# XP_001927901.1 (UV excision repair protein RAD23 homolog B) in Sus scrofa

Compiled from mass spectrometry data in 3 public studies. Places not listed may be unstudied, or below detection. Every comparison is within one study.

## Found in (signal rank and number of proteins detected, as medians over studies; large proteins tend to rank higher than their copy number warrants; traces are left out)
muscle satellite cells [no. 500 of 2700 (1 study)]
skeletal muscle [no. 460 of 1800 (2 studies, 410 to 510)]
triceps brachii muscle [no. 360 of 950 (1 study)]
skeletal muscle (thigh) [no. 480 of 1700 (1 study)]
skeletal muscle (upper arm) [no. 500 of 1600 (1 study)]
heart [no. 540 of 1700 (1 study)]
biceps femoris muscle [no. 440 of 910 (1 study)]